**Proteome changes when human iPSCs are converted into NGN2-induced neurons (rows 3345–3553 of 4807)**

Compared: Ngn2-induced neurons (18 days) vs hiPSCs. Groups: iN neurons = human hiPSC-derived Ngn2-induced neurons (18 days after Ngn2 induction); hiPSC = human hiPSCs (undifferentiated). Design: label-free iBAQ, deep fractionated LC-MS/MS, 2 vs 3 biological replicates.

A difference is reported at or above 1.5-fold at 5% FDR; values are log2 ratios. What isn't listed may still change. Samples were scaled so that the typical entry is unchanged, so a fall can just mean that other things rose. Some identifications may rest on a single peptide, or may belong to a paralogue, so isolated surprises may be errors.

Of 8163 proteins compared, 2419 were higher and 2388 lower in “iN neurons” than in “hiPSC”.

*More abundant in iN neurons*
Gene	Log2 ratio
IGF2BP2	+1.6
FER	+1.6
FXR2	+1.6
RAB5C	+1.6
ASRGL1	+1.6
BEND5	+1.6
JUND	+1.6
CAPN5	+1.6
B4GAT1	+1.6
FAM234B	+1.6
CCDC32	+1.6
AMBRA1	+1.6
LRCH2	+1.6
RAB15	+1.6
TRAF7	+1.6
RABGAP1	+1.6
SORBS2	+1.6
RAB31	+1.6
PIGK	+1.6
ATP5MG	+1.6
ITCH	+1.6
HLA-B	+1.6
PITPNC1	+1.6
ARHGAP11A	+1.6
MYO6	+1.6
CYLD	+1.6
WASHC4	+1.6
ZNF428	+1.6
RP2	+1.6
FAM200C	+1.6
RAC1	+1.6
ZFAND2B	+1.6
EPHA4	+1.6
GGPS1	+1.6
RBL2	+1.6
HDHD3	+1.6
CDIPT	+1.6
NCKAP5L	+1.6
TDRD7	+1.6
MTX2	+1.6
ZNF709	+1.6
PAM	+1.6
AHCYL1	+1.6
TUBA4A	+1.6
ZHX1	+1.6
HGFAC	+1.6
TMEM260	+1.6
TMED2	+1.6
H1-5	+1.6
AP3D1	+1.6
MPP1	+1.6
CFAP410	+1.6
ANKRD39	+1.6
SMAD1	+1.6
RABL2A	+1.6
ACOT1	+1.6
NSD3	+1.6
PPME1	+1.6
AGPAT4	+1.6
GBE1	+1.6
HS6ST2	+1.6
SHANK3	+1.6
ATAD2B	+1.6
CPS1	+1.6
RABGEF1	+1.6
DOP1B	+1.6
CYBC1	+1.6
EXOC3	+1.6
PPP1R2	+1.5
FBLN2	+1.5
SEMA4C	+1.5
MARK3	+1.5
ASTN1	+1.5
NRAS	+1.5
LAMTOR3	+1.5
DCTN3	+1.5
STARD3NL	+1.5
FLCN	+1.5
ZYG11B	+1.5
PFKM	+1.5
TUSC3	+1.5
OXSR1	+1.5
DYNLT1	+1.5
INF2	+1.5
PPCS	+1.5
DNAJB4	+1.5
ARHGAP35	+1.5
UNC5D	+1.5
HACD2	+1.5
AP2A2	+1.5
VCPIP1	+1.5
CHPF2	+1.5
NBAS	+1.5
CSNK1E	+1.5
SFXN1	+1.5
ETFDH	+1.5
TGFBI	+1.5
GIT1	+1.5
FSCN1	+1.5
COQ6	+1.5
CTTNBP2	+1.5
ARHGEF7	+1.5
ATP6V1C1	+1.5
ERBIN	+1.5
MTMR2	+1.5

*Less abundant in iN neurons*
Gene	Log2 ratio
GOLT1B	-1.3
HNRNPD	-1.3
IGF2BP3	-1.3
EZR	-1.3
SMC6	-1.3
ZNF888	-1.3
GATAD2A	-1.3
METTL5	-1.3
RBM4	-1.3
TSN	-1.3
NCAPH2	-1.3
FAHD2A	-1.3
ZNF423	-1.3
PTK7	-1.3
CSTF1	-1.3
HMCES	-1.3
ORC5	-1.3
RPAP2	-1.3
RFC3	-1.3
XRCC5	-1.3
CNOT7	-1.3
INPPL1	-1.3
ANAPC4	-1.3
ZNF668	-1.3
ANAPC10	-1.3
ANAPC5	-1.3
SETDB1	-1.3
MIOS	-1.3
FKBP5	-1.3
ARHGEF1	-1.3
MYT1L	-1.3
ASPM	-1.3
LEO1	-1.2
RPS27	-1.2
URB1	-1.2
TPR	-1.2
COL26A1	-1.2
ATL2	-1.2
PHF5A	-1.2
POLR2A	-1.2
DBR1	-1.2
EEF1A1	-1.2
C12orf57	-1.2
TUT4	-1.2
RPL17	-1.2
TRIM24	-1.2
RBM28	-1.2
METTL3	-1.2
POLR1B	-1.2
LMBR1	-1.2
GEMIN2	-1.2
EIF3F	-1.2
BUD31	-1.2
POMP	-1.2
CPSF4	-1.2
METTL1	-1.2
SORBS3	-1.2
MRPL49	-1.2
SZRD1	-1.2
NOSIP	-1.2
SUMO3	-1.2
YBX3	-1.2
CHLSN	-1.2
MAX	-1.2
GPN1	-1.2
NAA15	-1.2
GPATCH4	-1.2
SPECC1	-1.2
AHCY	-1.2
TRMT1L	-1.2
MTAP	-1.2
VRK1	-1.2
CLUH	-1.2
WDR46	-1.2
IPO7	-1.2
MRPL21	-1.2
QPRT	-1.2
TMEM214	-1.2
SEC23B	-1.2
HSD17B4	-1.2
STK33	-1.2
CALU	-1.2
H2AC18	-1.2
RANBP2	-1.2
MIPEP	-1.2
GSTP1	-1.2
PABPN1	-1.2
ZNF181	-1.2
WDR12	-1.2
MTHFD1L	-1.2
NUP98	-1.2
SNRPA1	-1.2
TXNDC5	-1.2
GABPA	-1.2
ZMYM3	-1.2
GTF2I	-1.2
APEX1	-1.2
WDR77	-1.2
METTL13	-1.2
EZH2	-1.2
SMC3	-1.2
CNOT8	-1.2
INTS13	-1.2
NUDT15	-1.2